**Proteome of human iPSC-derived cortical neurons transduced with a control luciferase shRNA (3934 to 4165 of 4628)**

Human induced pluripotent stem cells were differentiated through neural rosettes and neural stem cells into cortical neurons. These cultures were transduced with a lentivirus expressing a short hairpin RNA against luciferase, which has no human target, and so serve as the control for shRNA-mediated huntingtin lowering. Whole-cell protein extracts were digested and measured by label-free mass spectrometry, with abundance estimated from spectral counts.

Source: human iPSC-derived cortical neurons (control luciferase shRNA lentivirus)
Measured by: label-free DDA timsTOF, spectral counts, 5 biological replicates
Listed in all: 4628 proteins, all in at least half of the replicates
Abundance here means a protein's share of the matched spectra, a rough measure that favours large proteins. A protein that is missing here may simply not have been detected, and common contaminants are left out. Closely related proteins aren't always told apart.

| symbol | protein name | share (ppm) |
| --- | --- | --- |
| RASGRF1 | Ras-specific guanine nucleotide-releasing factor 1 | 22 |
| ABHD5 | 1-acylglycerol-3-phosphate O-acyltransferase ABHD5 | 22 |
| KCNMA1 | Calcium-activated potassium channel subunit alpha-1 | 22 |
| HCN1 | Potassium/sodium hyperpolarization-activated cyclic nucleotide-gated channel 1 | 22 |
| RPS29 | Small ribosomal subunit protein uS14 | 22 |
| SEPTIN8 | Septin-8 | 22 |
| CTCF | Transcriptional repressor CTCF | 22 |
| DHX57 | Putative ATP-dependent RNA helicase DHX57 | 22 |
| VIRMA | Protein virilizer homolog | 22 |
| LGI2 | Leucine-rich repeat LGI family member 2 | 22 |
| TMEM94 | Transmembrane protein 94 | 22 |
| HEXIM1 | Protein HEXIM1 | 22 |
| DGKK | Diacylglycerol kinase kappa | 22 |
| ACAP2 | Arf-GAP with coiled-coil, ANK repeat and PH domain-containing protein 2 | 22 |
| HMCES | Abasic site processing protein HMCES | 22 |
| DNA2 | DNA replication ATP-dependent helicase/nuclease DNA2 | 22 |
| NYAP1 | Neuronal tyrosine-phosphorylated phosphoinositide-3-kinase adapter 1 | 22 |
| SLC35G2 | Solute carrier family 35 member G2 | 22 |
| TJP1 | Tight junction protein 1 | 22 |
| TTPAL | Alpha-tocopherol transfer protein-like | 22 |
| LARP7 | La-related protein 7 | 22 |
| PABPC1L2A | Polyadenylate-binding protein 1-like 2 | 22 |
| SNF8 | Vacuolar-sorting protein SNF8 | 22 |
| RBM42 | RNA-binding protein 42 | 22 |
| NEDD4 | E3 ubiquitin-protein ligase NEDD4 | 22 |
| ZNF518B | Zinc finger protein 518B | 22 |
| STARD3 | StAR-related lipid transfer protein 3 | 22 |
| HLCS | Biotin--protein ligase | 22 |
| PDCD6 | Programmed cell death protein 6 | 22 |
| JMY | Junction-mediating and -regulatory protein | 22 |
| PSMG1 | Proteasome assembly chaperone 1 | 22 |
| CELF2 | CUGBP Elav-like family member 2 | 22 |
| TMEM130 | Transmembrane protein 130 | 22 |
| NIPSNAP3B | Protein NipSnap homolog 3B | 22 |
| ACOT8 | Acyl-coenzyme A thioesterase 8 | 22 |
| GPN3 | GPN-loop GTPase 3 | 22 |
| ERGIC2 | Endoplasmic reticulum-Golgi intermediate compartment protein 2 | 22 |
| PPIH | Peptidyl-prolyl cis-trans isomerase H | 22 |
| GRAMD4 | GRAM domain-containing protein 4 | 22 |
| RIMS3 | Regulating synaptic membrane exocytosis protein 3 | 22 |
| EPDR1 | Mammalian ependymin-related protein 1 | 22 |
| SH3PXD2A | SH3 and PX domain-containing protein 2A | 22 |
| GPR50 | Melatonin-related receptor | 22 |
| CSNK1E | Casein kinase I isoform epsilon | 22 |
| GCC1 | GRIP and coiled-coil domain-containing protein 1 | 22 |
| AKAP13 | A-kinase anchor protein 13 | 22 |
| RAB27B | Ras-related protein Rab-27B | 22 |
| PFDN6 | Prefoldin subunit 6 | 22 |
| POLR2G | DNA-directed RNA polymerase II subunit RPB7 | 22 |
| PTPRR | Receptor-type tyrosine-protein phosphatase R | 22 |
| DGKA | Diacylglycerol kinase alpha | 22 |
| ADSS1 | Adenylosuccinate synthetase isozyme 1 | 22 |
| RNF121 | E3 ubiquitin ligase RNF121 | 22 |
| RNF14 | E3 ubiquitin-protein ligase RNF14 | 22 |
| NLGN1 | Neuroligin-1 | 22 |
| MPP1 | 55 kDa erythrocyte membrane protein | 22 |
| FAM118B | Protein FAM118B | 22 |
| PRXL2B | Prostamide/prostaglandin F synthase | 22 |
| C17orf75 | Protein Njmu-R1 | 22 |
| TMCC2 | Transmembrane and coiled-coil domains protein 2 | 22 |
| PIP4P1 | Type 1 phosphatidylinositol 4,5-bisphosphate 4-phosphatase | 22 |
| METTL14 | N(6)-adenosine-methyltransferase non-catalytic subunit METTL14 | 22 |
| MRPL54 | Large ribosomal subunit protein mL54 | 22 |
| PTPN2 | Tyrosine-protein phosphatase non-receptor type 2 | 22 |
| TCEAL2 | Transcription elongation factor A protein-like 2 | 22 |
| SH3GL2 | Endophilin-A1 | 22 |
| SNX14 | Sorting nexin-14 | 22 |
| SPATA31D3 | Spermatogenesis-associated protein 31D3 | 22 |
| POM121C | Nuclear envelope pore membrane protein POM 121C | 22 |
| WDR35 | WD repeat-containing protein 35 | 22 |
| PNMA8A | Paraneoplastic antigen-like protein 8A | 22 |
| ENTPD3 | Ectonucleoside triphosphate diphosphohydrolase 3 | 22 |
| POLR2C | DNA-directed RNA polymerase II subunit RPB3 | 22 |
| MAN2A2 | Alpha-mannosidase 2x | 22 |
| MRE11 | Double-strand break repair protein MRE11 | 22 |
| EXOSC9 | Exosome complex component RRP45 | 22 |
| CHMP4A | Charged multivesicular body protein 4a | 22 |
| BRMS1L | Breast cancer metastasis-suppressor 1-like protein | 22 |
| ERCC2 | General transcription and DNA repair factor IIH helicase subunit XPD | 22 |
| ACADS | Short-chain specific acyl-CoA dehydrogenase, mitochondrial | 22 |
| SPIRE1 | Protein spire homolog 1 | 22 |
| FGFBP3 | Fibroblast growth factor-binding protein 3 | 22 |
| RIT2 | GTP-binding protein Rit2 | 22 |
| FRRS1L | DOMON domain-containing protein FRRS1L | 22 |
| SRP19 | Signal recognition particle 19 kDa protein | 22 |
| FAM162A | Protein FAM162A | 22 |
| NUBP2 | Cytosolic Fe-S cluster assembly factor NUBP2 | 22 |
| NOL9 | Polynucleotide 5'-hydroxyl-kinase NOL9 | 22 |
| SEMA4G | Semaphorin-4G | 22 |
| NGLY1 | Peptide-N(4)-(N-acetyl-beta-glucosaminyl)asparagine amidase | 21 |
| BRI3BP | BRI3-binding protein | 21 |
| SV2B | Synaptic vesicle glycoprotein 2B | 21 |
| ZER1 | Protein zer-1 homolog | 21 |
| REPS1 | RalBP1-associated Eps domain-containing protein 1 | 21 |
| ANO8 | Anoctamin-8 | 21 |
| CSPG5 | Chondroitin sulfate proteoglycan 5 | 21 |
| RSL1D1 | Ribosomal L1 domain-containing protein 1 | 21 |
| LACTB2 | Endoribonuclease LACTB2 | 21 |
| SLC12A9 | Solute carrier family 12 member 9 | 21 |
| LRRC7 | Leucine-rich repeat-containing protein 7 | 19 |
| PALLD | Palladin | 18 |
| KCNC1 | Voltage-gated potassium channel KCNC1 | 18 |
| ASTN2 | Astrotactin-2 | 18 |
| MAN1B1 | Endoplasmic reticulum mannosyl-oligosaccharide 1,2-alpha-mannosidase | 18 |
| MAN2B1 | Lysosomal alpha-mannosidase | 18 |
| RAB8A | Ras-related protein Rab-8A | 18 |
| NKRF | NF-kappa-B-repressing factor | 18 |
| ULK3 | Serine/threonine-protein kinase ULK3 | 18 |
| CRABP2 | Cellular retinoic acid-binding protein 2 | 18 |
| THOC3 | THO complex subunit 3 | 18 |
| PIK3R4 | Phosphoinositide 3-kinase regulatory subunit 4 | 18 |
| NMD3 | 60S ribosomal export protein NMD3 | 18 |
| BOP1 | Ribosome biogenesis protein BOP1 | 18 |
| NR3C1 | Glucocorticoid receptor | 18 |
| MAP7D2 | MAP7 domain-containing protein 2 | 18 |
| FTL | Ferritin light chain | 18 |
| MRPS17 | Small ribosomal subunit protein uS17m | 18 |
| TSPYL1 | Testis-specific Y-encoded-like protein 1 | 18 |
| GPT2 | Alanine aminotransferase 2 | 18 |
| TBC1D13 | TBC1 domain family member 13 | 18 |
| BCKDHB | 2-oxoisovalerate dehydrogenase subunit beta, mitochondrial | 18 |
| BBS7 | BBSome complex member BBS7 | 18 |
| LRBA | Lipopolysaccharide-responsive and beige-like anchor protein | 18 |
| KIAA0319 | Dyslexia-associated protein KIAA0319 | 18 |
| PJA1 | E3 ubiquitin-protein ligase Praja-1 | 18 |
| FAM50A | Protein FAM50A | 18 |
| GFRA2 | GDNF family receptor alpha-2 | 18 |
| NDUFV2 | NADH dehydrogenase [ubiquinone] flavoprotein 2, mitochondrial | 18 |
| RAPGEF6 | Rap guanine nucleotide exchange factor 6 | 18 |
| SORBS1 | Sorbin and SH3 domain-containing protein 1 | 18 |
| TTC13 | Tetratricopeptide repeat protein 13 | 18 |
| SLC37A4 | Glucose-6-phosphate exchanger SLC37A4 | 18 |
| TRIP12 | E3 ubiquitin-protein ligase TRIP12 | 18 |
| PITPNM3 | Membrane-associated phosphatidylinositol transfer protein 3 | 18 |
| NTRK3 | NT-3 growth factor receptor | 18 |
| CYTH1 | Cytohesin-1 | 18 |
| PPP3R1 | Calcineurin subunit B type 1 | 18 |
| PURG | Purine-rich element-binding protein gamma | 18 |
| DPF1 | Zinc finger protein neuro-d4 | 18 |
| ISCU | Iron-sulfur cluster assembly enzyme ISCU | 18 |
| ABCA3 | Phospholipid-transporting ATPase ABCA3 | 18 |
| GLIPR2 | Golgi-associated plant pathogenesis-related protein 1 | 18 |
| SURF6 | Surfeit locus protein 6 | 18 |
| YEATS4 | YEATS domain-containing protein 4 | 18 |
| EPCAM | Epithelial cell adhesion molecule | 18 |
| LRRC8D | Volume-regulated anion channel subunit LRRC8D | 18 |
| TMEM209 | Transmembrane protein 209 | 18 |
| TBC1D31 | TBC1 domain family member 31 | 18 |
| COASY | Bifunctional coenzyme A synthase | 18 |
| NDUFS8 | NADH dehydrogenase [ubiquinone] iron-sulfur protein 8, mitochondrial | 18 |
| NAXE | NAD(P)H-hydrate epimerase | 18 |
| NIT2 | Omega-amidase NIT2 | 18 |
| MRPS28 | Small ribosomal subunit protein bS1m | 18 |
| RABL3 | Rab-like protein 3 | 18 |
| ADAM22 | Disintegrin and metalloproteinase domain-containing protein 22 | 18 |
| RTF2 | Replication termination factor 2 | 18 |
| NUDT16 | U8 snoRNA-decapping enzyme | 18 |
| DENND5B | DENN domain-containing protein 5B | 18 |
| PDE4D | 3',5'-cyclic-AMP phosphodiesterase 4D | 18 |
| REXO2 | Oligoribonuclease, mitochondrial | 18 |
| FOXK1 | Forkhead box protein K1 | 18 |
| MRPL20 | Large ribosomal subunit protein bL20m | 18 |
| PTP4A2 | Protein tyrosine phosphatase type IVA 2 | 18 |
| YTHDC1 | YTH domain-containing protein 1 | 18 |
| CBLN1 | Cerebellin-1 | 18 |
| MPP7 | MAGUK p55 subfamily member 7 | 18 |
| CLSTN1 | Calsyntenin-1 | 18 |
| FAM177A1 | Protein FAM177A1 | 18 |
| SLC25A31 | ADP/ATP translocase 4 | 18 |
| DAPK1 | Death-associated protein kinase 1 | 18 |
| RIMS4 | Regulating synaptic membrane exocytosis protein 4 | 18 |
| FER1L5 | Fer-1-like protein 5 | 18 |
| TMEM74B | Transmembrane protein 74B | 18 |
| PHF2 | Lysine-specific demethylase PHF2 | 18 |
| AQR | RNA helicase aquarius | 18 |
| TMEM160 | Transmembrane protein 160 | 18 |
| C2CD2 | C2 domain-containing protein 2 | 18 |
| NRBP2 | Nuclear receptor-binding protein 2 | 18 |
| ANP32E | Acidic leucine-rich nuclear phosphoprotein 32 family member E | 18 |
| SENP3 | Sentrin-specific protease 3 | 18 |
| ATP7A | Copper-transporting ATPase 1 | 18 |
| PSME3IP1 | PSME3-interacting protein | 18 |
| EPHA2 | Ephrin type-A receptor 2 | 18 |
| YJU2 | Splicing factor YJU2 | 18 |
| TRAPPC5 | Trafficking protein particle complex subunit 5 | 18 |
| CENPVL1 | Centromere protein V-like protein 1 | 18 |
| SLC5A3 | Sodium/myo-inositol cotransporter | 18 |
| GOSR1 | Golgi SNAP receptor complex member 1 | 18 |
| LRFN4 | Leucine-rich repeat and fibronectin type-III domain-containing protein 4 | 18 |
| TMEM38B | Trimeric intracellular cation channel type B | 18 |
| MRPS14 | Small ribosomal subunit protein uS14m | 18 |
| CKM | Creatine kinase M-type | 18 |
| COPZ1 | Coatomer subunit zeta-1 | 18 |
| MCAM | Cell surface glycoprotein MUC18 | 18 |
| PALS1 | Protein PALS1 | 18 |
| PARL | Presenilin-associated rhomboid-like protein, mitochondrial | 18 |
| NHERF2 | Na(+)/H(+) exchange regulatory cofactor NHE-RF2 | 18 |
| CDH10 | Cadherin-10 | 18 |
| HOMER2 | Homer protein homolog 2 | 18 |
| RETREG1 | Reticulophagy regulator 1 | 18 |
| KIF26B | Kinesin-like protein KIF26B | 18 |
| CELF6 | CUGBP Elav-like family member 6 | 18 |
| TMEM145 | Transmembrane protein 145 | 18 |
| ALKBH4 | Alpha-ketoglutarate-dependent dioxygenase alkB homolog 4 | 18 |
| RCAN3 | Calcipressin-3 | 18 |
| FBXO30 | F-box only protein 30 | 18 |
| DDX21 | Nucleolar RNA helicase 2 | 18 |
| ARK2N | Protein ARK2N | 18 |
| ALDH1A1 | Aldehyde dehydrogenase 1A1 | 18 |
| RBM15B | Putative RNA-binding protein 15B | 18 |
| COA1 | Cytochrome c oxidase assembly factor 1 homolog | 18 |
| ANKRD13A | Ankyrin repeat domain-containing protein 13A | 18 |
| PRRC1 | Protein PRRC1 | 18 |
| BBS1 | BBSome complex member BBS1 | 18 |
| PRKCZ | Protein kinase C zeta type | 18 |
| RALGPS1 | Ras-specific guanine nucleotide-releasing factor RalGPS1 | 18 |
| EML2 | Echinoderm microtubule-associated protein-like 2 | 18 |
| NSD2 | Histone-lysine N-methyltransferase NSD2 | 18 |
| RPF2 | Ribosome production factor 2 homolog | 18 |
| MRPL46 | Large ribosomal subunit protein mL46 | 18 |
| TTYH1 | Protein tweety homolog 1 | 18 |
| UHRF2 | E3 ubiquitin-protein ligase UHRF2 | 18 |
| YBX2 | Y-box-binding protein 2 | 18 |
| MAGED1 | Melanoma-associated antigen D1 | 18 |
| MGST2 | Microsomal glutathione S-transferase 2 | 18 |
| MARK4 | MAP/microtubule affinity-regulating kinase 4 | 18 |
| DYSF | Dysferlin | 18 |
| C1orf198 | Uncharacterized protein C1orf198 | 18 |
| SNTB2 | Beta-2-syntrophin | 18 |
| MTX3 | Metaxin-3 | 18 |
| PIK3CB | Phosphatidylinositol 4,5-bisphosphate 3-kinase catalytic subunit beta isoform | 18 |
| MEX3A | RNA-binding protein MEX3A | 18 |